Protein abundance in a cleared whole-cell lysate of Enterococcus faecalis V583 (rows 1–299 of 1497)

Enterococcus faecalis V583 is a vancomycin-resistant clinical isolate and an opportunistic pathogen. Cultured cells were lysed and the lysate was cleared by centrifugation. This soluble lysate is the input for Grad-seq, in which native cellular complexes are separated on a glycerol gradient. Here the unfractionated lysate was measured.

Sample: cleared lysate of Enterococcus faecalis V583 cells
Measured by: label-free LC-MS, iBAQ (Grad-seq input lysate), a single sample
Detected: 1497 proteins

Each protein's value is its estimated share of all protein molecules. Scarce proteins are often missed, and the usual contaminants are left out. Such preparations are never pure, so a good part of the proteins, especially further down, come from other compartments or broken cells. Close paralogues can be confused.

hup (DNA-binding protein HU): 4.4%; tuf (Elongation factor Tu): 2.8%; rplL (Large ribosomal subunit protein bL12): 2.3%; gap-2 (Glyceraldehyde-3-phosphate dehydrogenase): 1.8%; fba (Fructose-bisphosphate aldolase class-II): 1.8%; EF_2925 (Cold-shock domain family protein): 1.7%; eno (Enolase): 1.5%; rpsP (Small ribosomal subunit protein bS16): 1.2%; gpmA (2,3-bisphosphoglycerate-dependent phosphoglycerate mutase): 1.2%; rplX (Large ribosomal subunit protein uL24): 1.2%; rpsJ (Small ribosomal subunit protein uS10): 1.2%; rpsI (Small ribosomal subunit protein uS9): 1.1%; rpsM (Small ribosomal subunit protein uS13): 1.1%; rpmC (Large ribosomal subunit protein uL29): 1.1%; rplJ (Large ribosomal subunit protein uL10): 1.1%; rpmD (Large ribosomal subunit protein uL30): 1%; tsf (Elongation factor Ts): 1%; tpiA (Triosephosphate isomerase): 0.98%; rpsE (Small ribosomal subunit protein uS5): 0.96%; rpsC (Small ribosomal subunit protein uS3): 0.96%; rpsG (Small ribosomal subunit protein uS7): 0.94%; rplW (Large ribosomal subunit protein uL23): 0.9%; rplB (Large ribosomal subunit protein uL2): 0.9%; rplP (Large ribosomal subunit protein uL16): 0.89%; rplS (Large ribosomal subunit protein bL19): 0.89%; rplF (Large ribosomal subunit protein uL6): 0.89%; ptsH (Phosphocarrier protein HPr): 0.89%; fusA (Elongation factor G): 0.88%.
rpmG3 (Large ribosomal subunit protein bL33C): 0.87%; rplU (Large ribosomal subunit protein bL21): 0.85%; rplE (Large ribosomal subunit protein uL5): 0.84%; rpsF (Small ribosomal subunit protein bS6): 0.82%; rpsB (Small ribosomal subunit protein uS2): 0.81%; rpsL (Small ribosomal subunit protein uS12): 0.81%; rpmE2 (Large ribosomal subunit protein bL31B): 0.79%; rpsS (Small ribosomal subunit protein uS19): 0.79%; rpsH (Small ribosomal subunit protein uS8): 0.78%; rplT (Large ribosomal subunit protein bL20): 0.78%; pgk (Phosphoglycerate kinase): 0.77%; adhE (Aldehyde-alcohol dehydrogenase): 0.77%; rplC (Large ribosomal subunit protein uL3): 0.75%; rpsK (Small ribosomal subunit protein uS11): 0.71%; EF_1367 (Cold-shock domain family protein): 0.7%; rpsD (Small ribosomal subunit protein uS4): 0.7%; rplK (Large ribosomal subunit protein uL11): 0.7%; pyk (Pyruvate kinase): 0.69%; rplR (Large ribosomal subunit protein uL18): 0.68%; rplD (Large ribosomal subunit protein uL4): 0.68%; rplA (Large ribosomal subunit protein uL1): 0.66%; EF_2556 (Fumarate reductase flavoprotein subunit, putative): 0.65%; EF_3256 (Pheromone cAD1 lipoprotein): 0.64%; rpsT (Small ribosomal subunit protein bS20): 0.63%; rplN (Large ribosomal subunit protein uL14): 0.63%; rplO (Large ribosomal subunit protein uL15): 0.62%; rplQ (Large ribosomal subunit protein bL17): 0.62%; rplV (Large ribosomal subunit protein uL22): 0.6%.
EF_0517 (2-dehydropantoate 2-reductase): 0.56%; rpsO (Small ribosomal subunit protein uS15): 0.55%; arcB (Ornithine carbamoyltransferase, catabolic): 0.54%; rpmF3 (Large ribosomal subunit protein bL32C): 0.53%; dnaK (Chaperone protein DnaK): 0.5%; pflB (Formate acetyltransferase): 0.5%; EF_3233 (Dps family protein): 0.49%; ldh1 (L-lactate dehydrogenase 1): 0.47%; rpsQ (Small ribosomal subunit protein uS17): 0.47%; EF_0020 (PTS system, mannose-specific IIAB components): 0.45%; tig (Trigger factor): 0.44%; rpmA (Large ribosomal subunit protein bL27): 0.43%; pfkA (ATP-dependent 6-phosphofructokinase): 0.4%; pgi (Glucose-6-phosphate isomerase): 0.39%; groEL (Chaperonin GroEL): 0.36%; arcA (Arginine deiminase): 0.33%; sodA (Superoxide dismutase [Fe]): 0.33%; EF_1560 (Uncharacterized protein): 0.33%; rpmB (Large ribosomal subunit protein bL28): 0.33%; ptsI (Phosphoenolpyruvate-protein phosphotransferase): 0.32%; rpmJ (Large ribosomal subunit protein bL36): 0.32%; EF_0681 (UPF0342 protein EF_0681): 0.31%; aacA-aphD (Bifunctional AAC/APH): 0.3%; groES (Co-chaperonin GroES): 0.3%; fabZ1 (3-hydroxyacyl-[acyl-carrier-protein] dehydratase FabZ): 0.29%; rpsU (Small ribosomal subunit protein bS21): 0.29%; efp (Elongation factor P): 0.29%; rpsR (Small ribosomal subunit protein bS18): 0.29%.
EF_1180 (UPF0337 protein EF_1180): 0.28%; fabI (Enoyl-[acyl-carrier-protein] reductase [NADH] FabI): 0.28%; ftsZ (Cell division protein FtsZ): 0.24%; nox (NADH oxidase): 0.24%; rpsZ (Small ribosomal subunit protein uS14C): 0.24%; greA (Transcription elongation factor GreA): 0.23%; fabF-1 (3-oxoacyl-[acyl-carrier-protein] synthase 2): 0.23%; EF_0177 (Basic membrane protein family): 0.23%; EF_A0081 (Uncharacterized protein): 0.22%; arcC1 (Carbamate kinase 1): 0.22%; adk (Adenylate kinase): 0.21%; rpoA (DNA-directed RNA polymerase subunit alpha): 0.21%; folB (7,8-dihydroneopterin aldolase): 0.21%; infC (Translation initiation factor IF-3): 0.21%; EF_0022 (PTS system, mannose-specific IID component): 0.2%; upp (Uracil phosphoribosyltransferase): 0.2%; ackA (Acetate kinase): 0.2%; infA (Translation initiation factor IF-1): 0.2%; azoR (FMN-dependent NADH:quinone oxidoreductase): 0.2%; glnA (Glutamine synthetase): 0.19%; gnd (6-phosphogluconate dehydrogenase, decarboxylating): 0.18%; ftsA (Cell division protein FtsA): 0.18%; glmS (Glutamine--fructose-6-phosphate aminotransferase [isomerizing]): 0.18%; ahpC (Alkyl hydroperoxide reductase, C subunit): 0.18%; divIVA (Cell division protein DivIVA): 0.17%; tyrS1 (Tyrosine--tRNA ligase 1): 0.17%; frr (Ribosome-recycling factor): 0.17%; P07339ups (Cathepsin D heavy chain (Chain 169-412)): 0.17%.
yfiA (Ribosome hibernation promoting factor): 0.17%; EF_2903 (ABC transporter, substrate-binding protein): 0.16%; accB (Biotin carboxyl carrier protein of acetyl-CoA carboxylase): 0.16%; EF_0080 (Gls24 protein): 0.16%; clpP (ATP-dependent Clp protease proteolytic subunit): 0.16%; EF_3115 (Asp23/Gls24 family envelope stress response protein): 0.16%; EF_2898 (Peptidyl-prolyl cis-trans isomerase): 0.16%; ccpA (Catabolite control protein A): 0.15%; EF_0671 (Xaa-his dipeptidase): 0.15%; gpsB (Cell cycle protein GpsB): 0.15%; prs2 (Ribose-phosphate pyrophosphokinase 2): 0.15%; luxS (S-ribosylhomocysteine lyase): 0.15%; rpoE (Probable DNA-directed RNA polymerase subunit delta): 0.15%; ppaC (Probable manganese-dependent inorganic pyrophosphatase): 0.14%; rpoC (DNA-directed RNA polymerase subunit beta'): 0.14%; galU (UTP--glucose-1-phosphate uridylyltransferase): 0.14%; guaA (GMP synthase [glutamine-hydrolyzing]): 0.14%; rfbB (dTDP-glucose 4,6-dehydratase): 0.13%; EF_1744 (General stress protein, putative): 0.13%; EF_1548 (Ribosomal protein S1): 0.13%; EF_2763 (Protein from nitrogen regulatory protein P-II (GLNB) family): 0.13%; rpoB (DNA-directed RNA polymerase subunit beta): 0.13%; accC (Acetyl-CoA carboxylase, biotin carboxylase): 0.13%; argS (Arginine--tRNA ligase): 0.13%; EF_0665 (Uncharacterized protein): 0.13%; EF_3257 (Oxidoreductase, pyridine nucleotide-disulfide family): 0.12%; gltX (Glutamate--tRNA ligase): 0.12%; pta (Phosphotransacetylase): 0.12%.
mscL (Large-conductance mechanosensitive channel): 0.12%; dnaN (DNA polymerase III subunit beta): 0.12%; grpE (Protein GrpE): 0.12%; EF_3114 (DAK2 domain protein): 0.11%; EF_2621 (Uncharacterized protein): 0.11%; pdhA (Pyruvate dehydrogenase complex E1 component, alpha subunit): 0.11%; pdhB (Pyruvate dehydrogenase complex, E1 component, beta subunit): 0.11%; rplY (Large ribosomal subunit protein bL25): 0.11%; npr (NADH peroxidase): 0.11%; pheA (Prephenate dehydratase): 0.11%; pyrH (Uridylate kinase): 0.11%; nusG (Transcription termination/antitermination protein NusG): 0.11%; spx (Global transcriptional regulator Spx): 0.11%; EF_2460 (GTP-binding protein TypA): 0.11%; EF_1050 (DNA-binding response regulator): 0.1%; pyrG (CTP synthase): 0.1%; pepA (Glutamyl-aminopeptidase): 0.1%; deoC (Deoxyribose-phosphate aldolase): 0.1%; EF_2591 (Glyoxalase family protein): 0.1%; alaS (Alanine--tRNA ligase): 0.1%; tdc (L-tyrosine decarboxylase): 0.1%; fabZ2 (3-hydroxyacyl-[acyl-carrier-protein] dehydratase FabZ): 0.099%; fabF-2 (3-oxoacyl-[acyl-carrier-protein] synthase 2): 0.098%; pnp (Polyribonucleotide nucleotidyltransferase): 0.098%; atpD (ATP synthase subunit beta): 0.097%; rfbA (Glucose-1-phosphate thymidylyltransferase): 0.097%; guaB (Inosine-5-monophosphate dehydrogenase): 0.097%; EF_2209 (Uncharacterized protein): 0.097%.
gatA (Glutamyl-tRNA(Gln) amidotransferase subunit A): 0.097%; EF_3041 (Pheromone binding protein): 0.096%; EF_0907 (Peptide ABC transporter, peptide-binding protein): 0.096%; EF_2847 (Conserved domain protein): 0.095%; EF_0781 (Cold shock domain family protein): 0.095%; EF_1202 (UPF0297 protein EF_1202): 0.094%; pcp (Pyrrolidone-carboxylate peptidase): 0.093%; EF_1915 (Uncharacterized protein): 0.093%; EF_0453 (OsmC/Ohr family protein): 0.093%; rpoY (DNA-directed RNA polymerase subunit epsilon): 0.089%; pfs (5-methylthioadenosine/S-adenosylhomocysteine nucleosidase): 0.088%; asnS (Asparagine--tRNA ligase): 0.087%; EF_0262 (S1 RNA-binding domain protein): 0.087%; deoB (Phosphopentomutase): 0.085%; thrS (Threonine--tRNA ligase): 0.084%; deoD-1 (Purine nucleoside phosphorylase): 0.084%; sigA (RNA polymerase sigma factor SigA): 0.083%; lysS (Lysine--tRNA ligase): 0.083%; hpt (Hypoxanthine-guanine phosphoribosyltransferase): 0.082%; gloA (Lactoylglutathione lyase): 0.082%; EF_2784 (DUF3042 family protein): 0.082%; ychF (Ribosome-binding ATPase YchF): 0.081%; menB (1,4-dihydroxy-2-naphthoyl-CoA synthase): 0.081%; recA (Protein RecA): 0.081%; EF_2415 (GatB/YqeY domain-containing protein): 0.081%; EF_0047 (RNA methyltransferase, TrmH family): 0.08%; cshA (DEAD-box ATP-dependent RNA helicase CshA): 0.08%; tyrS2 (Tyrosine--tRNA ligase 2): 0.079%.
atpE (ATP synthase subunit c): 0.079%; lplA-2 (Lipoate--protein ligase): 0.079%; rfbC (dTDP-4-dehydrorhamnose 3,5-epimerase): 0.078%; pepT (Peptidase T): 0.078%; rplI (Large ribosomal subunit protein bL9): 0.078%; gatB (Aspartyl/glutamyl-tRNA(Asn/Gln) amidotransferase subunit B): 0.077%; glcK (Glucokinase): 0.076%; glmU (Bifunctional protein GlmU): 0.075%; metK (S-adenosylmethionine synthase): 0.074%; EF_0021 (PTS system, mannose-specific IIC component): 0.074%; proS (Proline--tRNA ligase): 0.074%; nusA (Transcription termination/antitermination protein NusA): 0.073%; serS2 (Serine--tRNA ligase 2): 0.072%; pepF (Oligoendopeptidase F,plasmid): 0.072%; rex2 (Redox-sensing transcriptional repressor Rex 2): 0.072%; EF_2191 (dTDP-4-dehydrorhamnose reductase): 0.072%; aceF (Dihydrolipoamide acetyltransferase component of pyruvate dehydrogenase complex): 0.072%; fabG (3-oxoacyl-(Acyl-carrier-protein) reductase): 0.071%; rpoZ (DNA-directed RNA polymerase subunit omega): 0.07%; EF_1562 (Phospho-2-dehydro-3-deoxyheptonate aldolase, putative): 0.07%; EF_0897 (Preprotein translocase, YajC subunit, putative): 0.069%; EF_0742 (DUF1149 family protein): 0.069%; glyA (Serine hydroxymethyltransferase): 0.067%; EF_2425 (Phosphoglucomutase/phosphomannomutase family protein): 0.067%; EF_0976 (Asp23/Gls24 family envelope stress response protein): 0.067%; EF_2866 (Probable transcriptional regulatory protein EF_2866): 0.066%; EF_0857 (Uncharacterized protein): 0.066%; ileS (Isoleucine--tRNA ligase): 0.066%.
EF_B0057 (Uncharacterized protein): 0.064%; EF_2622 (Divergent 4Fe-4S mono-cluster domain-containing protein): 0.063%; EF_1145 (DUF1934 domain-containing protein): 0.063%; EF_2872 (CRM domain-containing protein): 0.063%; purR (Pur operon repressor PurR): 0.062%; infB (Translation initiation factor IF-2): 0.062%; EF_2888 (DUF1797 family protein): 0.062%; fabD (Malonyl CoA-acyl carrier protein transacylase): 0.061%; EF_0452 (AMP-binding family protein): 0.06%; EF_0760 (Amino acid ABC transporter, ATP-binding protein): 0.06%; ftsH (ATP-dependent zinc metalloprotease FtsH): 0.06%; prsA (Foldase protein PrsA): 0.059%; fabH (Beta-ketoacyl-[acyl-carrier-protein] synthase III): 0.058%; panB (3-methyl-2-oxobutanoate hydroxymethyltransferase): 0.058%; trx (Thioredoxin): 0.058%; EF_0194 (NADH-dependent butanol dehydrogenase, putative): 0.057%; manA (Mannose-6-phosphate isomerase, class I): 0.057%; murA2 (UDP-N-acetylglucosamine 1-carboxyvinyltransferase 2): 0.057%; valS (Valine--tRNA ligase): 0.056%; EF_0770 (Thioredoxin-like fold domain-containing protein): 0.056%; leuS (Leucine--tRNA ligase): 0.056%; glf (UDP-galactopyranose mutase): 0.056%; EF_0176 (Basic membrane protein family): 0.055%; EF_3295 (DUF1129 domain-containing protein): 0.055%; rpe (Ribulose-phosphate 3-epimerase): 0.055%; EF_0865 (Glycine betaine/carnitine/choline transporter, ATP-binding protein): 0.055%; EF_1754 (Phosphate-specific transport system accessory protein PhoU): 0.054%; EF_2055 (Oxidoreductase, pyridine nucleotide-disulfide family): 0.054%.
EF_0521 (Choloylglycine hydrolase family protein): 0.054%; EF_2780 (Nucleoid-associated protein EF_2780): 0.054%; deoD-2 (Purine nucleoside phosphorylase DeoD-type): 0.053%; ddl (D-alanine--D-alanine ligase): 0.053%; EF_0577 (Adhesion lipoprotein): 0.053%; glyQ (Glycine--tRNA ligase alpha subunit): 0.052%; accD (Acetyl-coenzyme A carboxylase carboxyl transferase subunit beta): 0.052%; EF_2480 (DUF3862 domain-containing protein): 0.052%; EF_2491 (Glycosyl transferase, group 2 family protein): 0.052%; serS1 (Serine--tRNA ligase 1): 0.051%; EF_1272 (YlxR domain-containing protein): 0.051%; gor (Glutathione reductase): 0.051%; EF_2445 (2-dehydropantoate 2-reductase): 0.051%; EF_B0064 (ParA family protein): 0.05%; EF_0860 (Membrane protein, putative): 0.05%; nrdE (Ribonucleoside-diphosphate reductase): 0.05%; glyS (Glycine--tRNA ligase beta subunit): 0.049%; ezrA (Septation ring formation regulator EzrA): 0.049%; ssb (Single-stranded DNA-binding protein): 0.049%; fmt (Methionyl-tRNA formyltransferase): 0.049%; lpdA (Dihydrolipoyl dehydrogenase): 0.049%; EF_0761 (Amino acid ABC transporter, amino acid-binding/permease protein): 0.049%; EF_0039 (Deoxyuridine 5`-triphosphate nucleotidohydrolase, putative): 0.048%; apt (Adenine phosphoribosyltransferase): 0.048%; cspC (Cold shock protein CspC): 0.048%; aspS (Aspartate--tRNA ligase): 0.048%; prfA (Peptide chain release factor 1): 0.048%; murC (UDP-N-acetylmuramate--L-alanine ligase): 0.047%.
metG (Methionine--tRNA ligase): 0.046%; murB (UDP-N-acetylenolpyruvoylglucosamine reductase): 0.046%; EF_3289 (DNA-binding response regulator): 0.045%; pflA (Pyruvate formate-lyase-activating enzyme): 0.044%; clpX (ATP-dependent Clp protease ATP-binding subunit ClpX): 0.044%; EF_1138 (Oxidoreductase, aldo/keto reductase family): 0.044%; EF_1693 (UPF0109 protein EF_1693): 0.044%; purA (Adenylosuccinate synthetase): 0.044%; gmk (Guanylate kinase): 0.043%; accA (Acetyl-coenzyme A carboxylase carboxyl transferase subunit alpha): 0.043%; pepQ-1 (Proline dipeptidase): 0.043%; purB (Adenylosuccinate lyase): 0.043%; EF_2907 (ABC transporter, ATP-binding protein): 0.043%; ermB (rRNA adenine N-6-methyltransferase): 0.043%; EF_2076 (Endocarditis specific antigen): 0.042%; pheT (Phenylalanine--tRNA ligase beta subunit): 0.042%; EF_2886 (Transcriptional regulator, MarR family): 0.042%; EF_0953 (Uncharacterized protein): 0.042%; EF_0246 (Amino acid ABC transporter, ATP-binding protein): 0.041%.

The most abundant proteins are the DNA-binding protein HU, elongation factor Tu and a large set of ribosomal proteins. Glycolytic enzymes and the sugar-uptake phosphocarrier HPr are also prominent, as expected for a fermentative organism. Two cold-shock domain proteins rank high, and so does the pheromone cAD1 lipoprotein, which belongs to the sex-pheromone signalling that drives plasmid transfer in this species.